Title: Homo sapiens ALG6, Dolichyl pyrophosphate Man9GlcNAc2 alpha-1,3-glucosyltransferase [Q9Y672]

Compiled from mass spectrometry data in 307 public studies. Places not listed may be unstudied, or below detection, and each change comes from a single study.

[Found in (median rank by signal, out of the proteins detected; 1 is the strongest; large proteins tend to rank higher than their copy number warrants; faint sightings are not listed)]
• myotubes	#630 of 4800 (1 study)
• OV231 cells	#1600 of 7200 (1 study)
• exocrine pancreas	#1700 of 6700 (1 study)
• prostate cancer organoids	#1900 of 7100 (1 study)
• NCI-H660 cells	#2300 of 9500 (1 study)
• prostate tumor orthograft (Homo sapiens with Mus musculus)	#1300 of 3000 (1 study)
• HEK293T cells (Homo sapiens with Severe acute respiratory syndrome coronavirus 2)	#1800 of 5200 (1 study)
• placenta barrier model	#2100 of 7000 (1 study)
• T-REx-293 cells	#2300 of 7100 (2 studies, 1100 to 3500)
• OMM2.3 cells	#1700 of 3300 (1 study)
• stem cell-derived cardiomyocyte aggregates	#1900 of 4000 (1 study)
• CD4+ T cells	#2700 of 7700 (1 study)
• liver sinusoidal endothelial cells	#2600 of 6800 (1 study)
• U2OS cells	#2700 of 7600 (3 studies, 1200 to 6000)
• colorectal cancer organoids	#2500 of 6400 (1 study)
• adrenal gland	#2500 of 6300 (1 study)
• cultured cancer cells	#2900 of 8300 (1 study)
• MDA-MB-415 cells	#2000 of 4000 (1 study)
• pancreatic islets	#2400 of 5800 (2 studies, 2000 to 2900)
• OV81.2 cells	#2700 of 7200 (1 study)
• HMy2.C1R cells	#2800 of 7700 (1 study)
• pancreatic tumor	#3000 of 8200 (2 studies, 2300 to 3800)
• CD8+ CAR-T cells	#2700 of 6400 (1 study)
• pericytes	#2800 of 6500 (1 study)
• glioblastoma stem cells	#1700 of 2500 (1 study)
• trophectoderm-like cells	#3200 of 8600 (1 study)
• liver spheroids	#2700 of 5900 (1 study)
• hepatocytes	#2200 of 4100 (5 studies, 720 to 2400)
• LNCaP cells	#2800 of 6400 (4 studies, 2500 to 2900)
• MM.1S cells	#2700 of 6100 (2 studies, 2200 to 3200)
• THP-1 macrophages	#2600 of 5200 (2 studies, 2500 to 2600)
• proximal tubular epithelial cells	#2900 of 6400 (1 study)
• OE33 cells	#2700 of 5500 (1 study)
• OVCAR-3 cells	#3400 of 8700 (2 studies, 1500 to 5300)
• A673 cells	#2900 of 6300 (1 study)
• T cells	#2600 of 5100 (1 study)
• placental villi	#2200 of 3200 (1 study)
• HEK293 cells	#3200 of 7100 (25 studies, middle half 2700 to 4100)
• HEK293T cells	#2900 of 5700 (20 studies, middle half 2500 to 3300)
• Huh7 cells (Homo sapiens with MERS coronavirus)	#3200 of 6900 (1 study)
• induced pluripotent stem cells	#3400 of 7800 (11 studies, middle half 2800 to 4500)
• exocrine pancreas parenchyma	#3000 of 5900 (1 study)
• placental villi (Homo sapiens with Zika virus)	#2200 of 3200 (1 study)
• pancreas	#3100 of 6200 (3 studies, 2800 to 4300)
• HSMM-C3 cells	#2500 of 4100 (1 study)
• umbilical vein endothelial cells	#3100 of 5900 (2 studies, 1900 to 4300)
• liver	#2800 of 4900 (8 studies, middle half 2400 to 3200)
• Huh7 cells	#3400 of 7400 (7 studies, 2400 to 6100)
• MDA-MB-468 cells	#3600 of 8200 (2 studies, 3300 to 4000)
• BT-549 cells	#3400 of 7000 (1 study)
• pleura	#3000 of 5500 (1 study)
• peripheral blood mononuclear cells	#3100 of 5900 (1 study)
• cervical squamous cell carcinoma cells	#3200 of 6300 (1 study)
• LS180 cells	#4200 of 11000 (1 study)
• HCC1937 cells	#2600 of 4100 (1 study)
• hepatocyte spheroids	#2500 of 3700 (1 study)
• 1321N1 cells	#4200 of 11000 (1 study)
• WaGa cells (Homo sapiens with Merkel cell polyomavirus)	#2600 of 4000 (1 study)
• kidney organoids	#2700 of 4200 (1 study)
• pancreatic duct-like organoids	#2700 of 4200 (1 study)
• GAMG cells	#3400 of 6600 (1 study)
• RD cells	#3700 of 7700 (2 studies, 3300 to 4100)
• HEK293A cells	#2800 of 4400 (1 study)
• Huh7 cells (Homo sapiens with Severe acute respiratory syndrome coronavirus 2)	#3700 of 7600 (1 study)
• glioma stem cells	#4000 of 8500 (2 studies, 3300 to 4700)
• Calu-3 cells	#3700 of 7400 (2 studies, 3600 to 3900)
• N/TERT-1 keratinocytes	#3600 of 6900 (1 study)
• pericytes (Homo sapiens with Human immunodeficiency virus 1 with Severe acute respiratory syndrome coronavirus 2)	#3500 of 6500 (1 study)
• A549-ACE2 cells	#3100 of 5100 (1 study)
• breast tumor	#3600 of 6700 (1 study)
• fibroblasts	#3800 of 7600 (1 study)
• induced neurons	#4100 of 8700 (2 studies, 3000 to 5200)
• MKL-1 cells (Homo sapiens with Merkel cell polyomavirus)	#2700 of 3900 (1 study)
• AML cells	#3400 of 6000 (1 study)
• sperm	#3100 of 5000 (3 studies, 2000 to 3400)
• SW1463 cells	#4100 of 8600 (1 study)
• granulosa cells	#3000 of 4600 (2 studies, 2300 to 3700)
• MIA PaCa-2 cells	#3900 of 7700 (2 studies, 3700 to 4000)
• 293T cells	#3800 of 7600 (1 study)
• neural stem cells	#4000 of 8400 (2 studies, 3400 to 4700)
• NCI-H2030 cells	#3600 of 6500 (2 studies, 2300 to 4800)
• cerebral organoids	#3400 of 5800 (2 studies, 2300 to 4400)
• HL-60 cells	#3400 of 5700 (1 study)
• ARPE-19 cells	#4000 of 8300 (1 study)
• Calu-3 cells (Homo sapiens with Severe acute respiratory syndrome coronavirus 2)	#3800 of 7400 (4 studies, 1400 to 4600)
• limbal epithelial stem cells	#2900 of 4100 (1 study)
• ML-2 cells	#3400 of 5800 (1 study)
• HCT116 cells	#4100 of 8300 (3 studies, 3900 to 4900)
• HEK293 Flp-In cells	#4200 of 8400 (1 study)
• microglia	#3900 of 7200 (1 study)
• DLD-1 cells	#4400 of 9300 (2 studies, 4300 to 4400)
• peripheral blood AML blasts	#3400 of 5500 (1 study)
• 293T cells (Homo sapiens with Severe acute respiratory syndrome coronavirus 2)	#4000 of 7600 (1 study)
• patient-derived tumoroids	#3700 of 6600 (1 study)
• HPAF-II cells	#3200 of 4900 (1 study)
• T47D cells	#3600 of 6200 (2 studies, 3500 to 3800)
• blood outgrowth endothelial cells	#4200 of 8300 (1 study)
• MDA-MB-231 cells	#4000 of 7300 (8 studies, middle half 3700 to 4500)
• pericytes (Homo sapiens with Severe acute respiratory syndrome coronavirus 2)	#3800 of 6500 (1 study)
• embryonic stem cells	#4200 of 8100 (4 studies, 3900 to 4500)
• peripheral blood leukemia cells	#3500 of 5600 (3 studies, 3200 to 3700)
• hepatic stellate cells	#3700 of 6400 (1 study)
• Jurkat cells	#3800 of 6500 (7 studies, 2700 to 4700)
• organotypic epidermis	#3800 of 6700 (1 study)
• MCF10A cells	#4000 of 7200 (3 studies, 3000 to 4100)
• H441 cells	#4100 of 7700 (2 studies, 3700 to 4500)
• MOLM-13 cells	#4100 of 7600 (2 studies)
• Panc-1 cells	#3600 of 5900 (3 studies, 3400 to 4500)
• retinal pigment epithelium	#4000 of 7100 (1 study)
• LPS141 cells	#4300 of 8200 (1 study)
• PEO1 cells	#3800 of 6300 (1 study)
• cultured adipocytes	#3700 of 6000 (1 study)
• A549-ACE2 cells (Homo sapiens with Severe acute respiratory syndrome coronavirus 2)	#3400 of 5200 (1 study)
• iPS cells	#4100 of 7100 (2 studies, 2900 to 5200)
• Hep3B2.1-7 cells	#3900 of 6600 (1 study)
• K562 cells	#4000 of 6800 (4 studies, 2400 to 4900)
• GP2d cells	#3900 of 6700 (1 study)
• jejunal enteroids	#4000 of 6700 (1 study)
• iPSC-derived cardiomyocytes	#4500 of 8500 (2 studies, 3900 to 5000)
• iPSC-derived neurons	#4200 of 7500 (4 studies, 3200 to 5400)
• SUM159PT cells	#3600 of 5500 (1 study)
• gastric cancer cell lines	#4200 of 7500 (1 study)
• HUVEC	#4500 of 8500 (1 study)
• Caco-2 cells	#4200 of 7400 (1 study)
• brain endothelial cells	#4500 of 8500 (1 study)
• iPSC-derived endothelial cells	#4000 of 6700 (1 study)
• iPSC-derived cardiac cells	#4100 of 6800 (1 study)
• HT-1080 cells	#4600 of 8500 (2 studies, 4400 to 4800)
• prostate cancer cells	#4500 of 8400 (2 studies, 2800 to 6300)
• Ewing sarcoma xenograft tumors (Homo sapiens with Mus musculus)	#3700 of 5600 (1 study)
• AsPC-1 cells	#4100 of 6700 (1 study)
• astrocytes	#3700 of 5600 (1 study)
• bone marrow mesenchymal stem cells	#4200 of 7100 (1 study)
• Caco-2 cells (Homo sapiens with Severe acute respiratory syndrome coronavirus 2)	#4300 of 7400 (1 study)
• LGG275 astrocytoma cells	#3600 of 5300 (1 study)
• SK-MEL-147 cells	#4500 of 8000 (1 study)
• HepG2 cells	#4600 of 8200 (6 studies, 4000 to 5400)
• HaCaT cells	#4800 of 9000 (2 studies, 3900 to 5600)
• ovarian tumor	#4800 of 8900 (1 study)
• cardiac endothelial cells	#4600 of 8400 (1 study)
• VCaP cells	#4200 of 7100 (1 study)
• WM239A cells	#4300 of 7200 (1 study)
• HCT-15 cells	#3700 of 5400 (1 study)
• leukemic stem/progenitor cells	#4500 of 7800 (1 study)
• embryoid bodies	#5000 of 9500 (1 study)
• liver endothelial cells	#4700 of 8400 (1 study)
• SK-BR-3 cells	#3800 of 5600 (1 study)
• kidney endothelial cells	#4700 of 8500 (1 study)
• iPSC-derived retinal pigment epithelium	#4500 of 7600 (1 study)
• NCI-H1975 cells	#4600 of 7900 (1 study)
• mobilized peripheral blood CD34+ cells	#4700 of 8300 (1 study)
• Huh7 cells (Homo sapiens with SARS coronavirus)	#4200 of 6500 (1 study)
• OVCAR-8 cells	#4000 of 6000 (1 study)
• enteroids	#4100 of 6300 (1 study)
• A549 cells	#4700 of 8000 (6 studies, 3000 to 5200)
• MCF7 cells	#4300 of 6900 (9 studies, middle half 4000 to 4800)
• BT-20 cells	#4100 of 6000 (2 studies, 2700 to 5400)
• Merkel cell carcinoma xenograft tumor (Homo sapiens with Mus musculus)	#5400 of 11000 (1 study)
• jejunal enterocytes	#4100 of 6200 (1 study)
• GSC456 glioblastoma stem cells	#4400 of 7000 (1 study)
• lung endothelial cells	#4900 of 8500 (1 study)
• valve interstitial cells	#4600 of 7600 (1 study)
• lentoid bodies	#5000 of 8700 (1 study)
• head and neck squamous cell carcinoma tumor	#5100 of 9200 (1 study)
• intestinal organoid monolayers (Homo sapiens with microbial community)	#4300 of 6300 (1 study)
• SK-MEL-2 cells	#4800 of 8000 (1 study)
• SNU-C5 cells (Homo sapiens with Escherichia coli)	#5100 of 9100 (1 study)
• KG-1a cells	#4200 of 6000 (1 study)
• osteoblasts	#4500 of 7100 (1 study)
• melanoma	#4600 of 7300 (1 study)
• K029A cells	#4300 of 6300 (1 study)
• A375 cells	#4500 of 6700 (4 studies, 3200 to 5400)
• endothelial colony forming cells	#5000 of 8300 (1 study)
• osteosarcoma cells	#4600 of 7100 (1 study)
• BLM cells	#4900 of 7700 (1 study)
• HT-29 cells	#5300 of 9100 (3 studies, 2200 to 5300)
• KM12 cells	#4600 of 6700 (1 study)
• SNU-C5 cells	#5000 of 8000 (1 study)
• aortic endothelial cells	#5200 of 8600 (1 study)
• LNCaP AI cells	#4600 of 6700 (1 study)
• NCI-H1568 cells	#4700 of 7200 (1 study)
• MFM223 and MDA-MB-231 cells	#4700 of 6900 (1 study)
• TIG-3 cells	#4600 of 6700 (1 study)
• PC-3 cells	#5200 of 8300 (2 studies, 5100 to 5300)
• NALM-6 cells	#5100 of 8100 (1 study)
• liver metastasis	#4800 of 7000 (1 study)
• IMR-90 cells	#4900 of 7500 (1 study)
• SK-MEL-28 cells	#6000 of 11000 (1 study)
• HAP1 cells	#4900 of 7100 (7 studies, 3400 to 5500)
• metastatic pancreatic ductal adenocarcinoma tumor	#4800 of 7000 (1 study)
• D283 Med cells	#5600 of 9600 (1 study)
• breast	#4900 of 7300 (1 study)
• SaOS-2 cells	#4800 of 7000 (1 study)
• SW480 cells	#5600 of 8800 (2 studies, 4900 to 6200)
• KYSE-270 cells	#5400 of 8300 (1 study)
• RKO cells	#5100 of 7400 (1 study)
• SU.86.86 cells	#5300 of 7900 (1 study)
• LP-1 cells	#5400 of 8100 (1 study)
• SH-SY5Y cells	#5800 of 9400 (4 studies, 4400 to 6300)
• NCI-H929 cells	#5500 of 8500 (1 study)
• kidney tubular epithelial cells	#5800 of 9200 (1 study)
• foreskin fibroblasts	#5700 of 9000 (1 study)
• LS1034 cells	#5500 of 7900 (1 study)
• A431 cells	#5500 of 7900 (1 study)
• lymphoma cell lines	#6300 of 9100 (1 study)
• colorectal tumor	#6700 of 10000 (1 study)

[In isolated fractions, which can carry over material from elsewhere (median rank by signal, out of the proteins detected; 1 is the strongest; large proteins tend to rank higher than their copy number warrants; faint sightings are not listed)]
• lung adenocarcinoma cell lines, membranes	#380 of 2200 (1 study)
• HEK293T cells, REEP5-positive ER membrane vesicles	#580 of 3700 (1 study)
• HEK293T cells, SEC61b-positive ER membrane vesicles	#500 of 1700 (1 study)
• MM.1S cells, cell surface	#820 of 2900 (1 study)
• metastatic melanoma tissue, extracellular vesicles	#1400 of 6000 (1 study)

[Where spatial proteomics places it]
• endoplasmic reticulum	U2OS cells, liver, HEK293 cells
• endoplasmic reticulum, including peroxisome	HCC827 cells, NCI-H322 cells, U251 cells

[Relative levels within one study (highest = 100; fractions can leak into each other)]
• HCC1187 cells 100, HCC70 cells 100, SK-BR-3 cells 86, BT-549 cells 83, down to HCC1569 cells 50
• ALL-PO cells 100, BE-13 cells 99, Kasumi-10 cells 92, P12-ICHIKAWA cells 91, down to Kasumi-2 cells 43
• induced pluripotent stem cells 100, iPSC-derived endothelial cells 29, HUVEC 19
• HEK293T cells 100, Jurkat cells 54, CAL-33 cells 40, SK-N-AS cells 16
• Jurkat cells 100, LPS141 cells 94, SK-MEL-147 cells 78, NCI-H1975 cells 75, down to K562 cells 41
• fractions of HEK293T cells: REEP5-positive ER membrane vesicles 100, microsomes 8, whole 2
• fractions of HEK293T cells: SEC61b-positive ER membrane vesicles 100, microsomes 13, whole 6
• fractions of MDA-MB-231 cells: motile vesicles 100, blebbisomes 42, large extracellular vesicles 30, small extracellular vesicles 3

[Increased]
• DZNep vs vehicle, mock-infected — human A549-ACE2 cells — quantified only in mock DZNep (n=4)
• osteogenic induction for 14 days vs growth medium (day 0), mock control cells — human ASC/TERT1 adipose-derived mesenchymal stem cells carrying an empty vector — quantified only in mock day 14 (n=3)
• adipogenic differentiation (14 days) vs undifferentiated — human bone marrow-derived mesenchymal stromal cells expanded in culture — 2.5× (n=5)
• development group (neonates and infants) vs children and adults — brain microvessels isolated from post-mortem human cortex — 2.5× (n=10)
• p53 and p62 double knockdown vs control shRNA — cultured human cancer cells carrying mutant p53 R273H — 1.6× (n=2)
• CB093 (24 h) vs DMSO — human HCT-116 colon cancer cells — 1.6× (n=4)
• ATPAF1, ATPAF2 and FMC1 triple knockout vs wild type — mitoplasts from human HEK293 cells — 1.7× (n=2)
• serum-free substitute vs fetal bovine serum at seeding, 2 weeks culture — 3D spheroids of primary human hepatocytes — quantified only in Serum-free week 2 (n=4)
• HCMV infection (48 h) vs mock, in ZAP knockout cells — human HFF-1 foreskin fibroblasts — 1.6× (n=4)
• replicative senescent vs proliferative, both ATP-supplemented — NP-40-insoluble fraction of human IMR90 lung fibroblasts — 1.9× (n=4)
• iPSC 201B7 vs parental dermal fibroblasts — human induced pluripotent stem cells 201B7 vs human dermal fibroblasts HDF1388 in culture — quantified only in iPSC (n=3)
• day 4 of differentiation vs day 0 iPSCs — human Ff-I01 iPSCs differentiated into hepatocyte-like cells in 2D culture — 1.6× (n=2)
• day 7 of differentiation vs day 0 iPSCs — human Ff-I01 iPSCs differentiated into hepatocyte-like cells in 2D culture — 1.6× (n=3)
• day 9 of differentiation vs day 0 iPSCs — human Ff-I01 iPSCs differentiated into hepatocyte-like cells in 2D culture — 1.6× (n=3)
• day 11 of differentiation vs day 0 iPSCs — human Ff-I01 iPSCs differentiated into hepatocyte-like cells in 2D culture — 1.8× (n=3); this study has 3 more such comparisons
• LNCaP prostate cancer cells vs benign RWPE-1 cells, both in MEM — human LNCaP prostate cancer cells vs human RWPE-1 benign prostate epithelial cells — 2.1× (n=3)
• compound T (48 h) vs DMSO — human LNCaP cells — 1.7× (n=3)
• day 10 vs day 1 of differentiation, with IGF1 — primary human myotubes differentiated in culture from skeletal muscle myoblasts in serum-free medium — 1.6× (n=4)
• 500 nM brequinar (7 days) vs DMSO — human PaTu-8902 pancreatic cancer cells — 1.4× (n=3)
• day 18 vs day 0 of neuronal induction, 3D culture — human ReNcell neural stem cells differentiated into neurons — 1.8× (n=2)
• DON plus prostratin vs untreated — human U1 promonocytic cells latently infected with HIV-1 — 1.3× (n=3)
• temozolomide for 6 days vs untreated — human U251 glioblastoma cells under continuous temozolomide treatment — 4.2× (n=5)
• temozolomide for 10 days vs untreated — human U251 glioblastoma cells under continuous temozolomide treatment — 2.8× (n=5)
• reconditioning with whole blood vs decellularized — tissue-engineered human veins — 1.5× (n=15)

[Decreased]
• SARS-CoV-2 infection vs mock — primary human brain astrocytes cultured from healthy cortical tissue — 1.3× (n=3)
• day 43 vs day 0 of differentiation — human cerebral organoids derived from stem cells — 2.3× (n=4)
• day 70 vs day 0 of differentiation — human cerebral organoids derived from stem cells — 2.4× (n=4)
• day 120 vs day 0 of differentiation — human cerebral organoids derived from stem cells — 2.1× (n=4)
• neoplastic parenchyma vs histologically healthy acinar parenchyma — microdissected parenchymal regions of pancreas from pancreatic ductal adenocarcinoma patients — 3× (n=9)
• 25 µM mitragynine (24 h) vs DMSO vehicle — human HT-29 colorectal adenocarcinoma cells — 2× (n=5)
• 50 µM mitragynine (24 h) vs DMSO vehicle — human HT-29 colorectal adenocarcinoma cells — 1.8× (n=5)
• Ngn2-induced neurons (18 days) vs hiPSCs — human hiPSC-derived Ngn2-induced neurons vs human hiPSCs — 2.7× (n=2)
• day 4 vs day 0 of neuronal differentiation — H9 human embryonic stem cells differentiating into induced neurons by NGN2 induction — 1.3× (n=2)
• day 6 vs day 0 of neuronal differentiation — H9 human embryonic stem cells differentiating into induced neurons by NGN2 induction — 1.4× (n=2)
• day 8 vs day 0 of neuronal differentiation — H9 human embryonic stem cells differentiating into induced neurons by NGN2 induction — 1.6× (n=2)
• day 10 vs day 0 of neuronal differentiation — H9 human embryonic stem cells differentiating into induced neurons by NGN2 induction — 1.7× (n=2)
• day 12 vs day 0 of neuronal differentiation — H9 human embryonic stem cells differentiating into induced neurons by NGN2 induction — 1.6× (n=2)
• day 7 of neuronal differentiation vs undifferentiated iPSCs — human KOLF2.1J iPSCs differentiated into neurons in culture — 1.6× (n=5)
• day 10 of neuronal differentiation vs undifferentiated iPSCs — human KOLF2.1J iPSCs differentiated into neurons in culture — 2.8× (n=5)
• day 21 of neuronal differentiation vs undifferentiated iPSCs — human KOLF2.1J iPSCs differentiated into neurons in culture — 3.3× (n=5)
• day 28 of neuronal differentiation vs undifferentiated iPSCs — human KOLF2.1J iPSCs differentiated into neurons in culture — quantified only in day 0 (n=5)
• long-term estrogen-deprived (LTED) vs parental, both serum-starved and unstimulated — human MCF7 breast cancer cells — 2.1× (n=3)
• long-term estrogen deprivation vs parental regular medium — human MCF7 breast cancer cells — 1.7× (n=3)
• 48 h after enzymatic dissociation vs undissociated monolayer — human induced pluripotent stem cell-derived retinal pigment epithelium monolayers — 1.4× (n=3)
• 10 µM TBBPA vs DMSO (8 days) — in vitro differentiated human SGBS adipocytes — 2× (n=4)
• 10 µM TCBPA vs DMSO (8 days) — in vitro differentiated human SGBS adipocytes — 1.7× (n=4)
• 32 °C vs 37 °C in non-silencing control cells — human U-2 OS osteosarcoma cells — 1.8× (n=4)
• TA shRNA knockdown vs no knockdown, both with doxycycline for 9 days — human WaGa Merkel cell carcinoma cells — quantified only in control (n=3)

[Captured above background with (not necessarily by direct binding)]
• x-alk-IAA probe with UV vs without UV — neutravidin pull-downs of clicked probe-labeled proteins from human epithelial cancer cells — quantified only in x-alk-IAA UV (n=4)
• RPAP3 BioID vs EGFP BioID, with FBS — streptavidin pull-downs of BioID-labelled proteins from human Flp-In T-REx 293 cells — 2.3× (n=3)
• RPAP3 BioID vs EGFP BioID, starvation — streptavidin pull-downs of BioID-labelled proteins from human Flp-In T-REx 293 cells — 2× (n=3)
• wild-type envelope pull-down vs control pull-down — anti-FLAG pull-downs from human HaCaT keratinocytes expressing FLAG-tagged dengue virus envelope protein — quantified only in HaCaT WT E (n=3)
• E273T envelope pull-down vs control pull-down — anti-FLAG pull-downs from human HaCaT keratinocytes expressing FLAG-tagged dengue virus envelope protein — quantified only in HaCaT E273T (n=3)
• TurboID-NUDT5 vs TurboID-GFP — streptavidin pull-downs from human HEK293 Flp-In cells expressing doxycycline-induced TurboID-NUDT5, grown with adenosine and biotin vs streptavidin pull-downs from human HEK293 Flp-In cells expressing doxycycline-induced TurboID-GFP, grown with adenosine and biotin — 2.3× (n=3)
• ZDHHC20(Y181G) vs wild-type ZDHHC20, both labelled with 18-Bz probe — probe-labelled, click-enriched proteins from human HEK293T cells overexpressing ZDHHC20 — 2.6× (n=4)
• ARL6IP1-FAM134B heterodimer (V1-ARL6IP1/V2-FAM134B) pull-down vs Venus control — GFP-Trap pull-downs from human HEK293T cells transiently expressing split-Venus constructs — 7.5× (n=3)
• FAM134B BiCAP pull-down vs control vector pull-down — anti-GFP BiCAP pull-downs from human HEK293T cells co-expressing V1 and V2 constructs — 4.9× (n=3)
• FAM134B BiCAP pull-down vs control vector pull-down, both with Torin 1 — anti-GFP BiCAP pull-downs from human HEK293T cells co-expressing V1 and V2 constructs — 17× (n=3)
• with hydroxylamine vs without hydroxylamine — acyl-biotin exchange pull-downs from human HEK293T cells — quantified only in with hydroxylamine (n=2)
• PLD3-FLAG pull-down vs untagged PLD3 control — anti-FLAG pull-downs from human HEK293T cells co-expressing PLD3 and FICD — quantified only in PLD3-FLAG bait (n=3)
• wild-type envelope pull-down vs control pull-down — anti-FLAG pull-downs from human Huh7 cells expressing FLAG-tagged dengue virus envelope protein — 8.8× (n=3)
• E273T envelope pull-down vs control pull-down — anti-FLAG pull-downs from human Huh7 cells expressing FLAG-tagged dengue virus envelope protein — 12× (n=3)
• Flag-UBL3 pull-down vs Flag empty vector — anti-FLAG pull-downs from human MDA-MB-231 cells — quantified only in Flag-UBL3 (n=3)
• Flag-UBL3 pull-down vs Flag-UBL3 C113/114A mutant pull-down — anti-FLAG pull-downs from human MDA-MB-231 cells — quantified only in Flag-UBL3 (n=3)
• GFP-FAM134B pull-down vs GFP alone — anti-GFP pull-downs from human U2OS cells — quantified only in FAM134B DMSO (n=3)

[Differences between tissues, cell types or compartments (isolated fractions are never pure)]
• membrane/organelle fraction vs cytosol, resting cells — Homo sapiens CD4+ T cells — 6.2× higher (n=3)
• isolated cerebral vessels vs bulk cortical tissue — cortical brain tissue of healthy adult humans — 13× higher (n=4)
• foreskin fibroblasts vs H9 embryonic stem cells — Homo sapiens — 1.6× lower (n=3)
• microsomes vs cell lysate — human HEK293T cells expressing cleavable epitope-tagged REEP5 — 3.1× higher (n=3)
• hepatic stellate cells vs hepatocytes — Homo sapiens — 2.9× lower (n=3)
• HUVECs vs iPSCs — Homo sapiens — 5.1× lower (n=3)
• MoVes vs small EVs — extracellular vesicles from human MDA-MB-231 breast cancer cells — 39× higher (n=3)
• islets vs exocrine tissue, non-pregnant — Homo sapiens — 2× lower (n=6)
• whole adipose tissue vs stromal vascular fraction — Homo sapiens — 2× lower (n=7)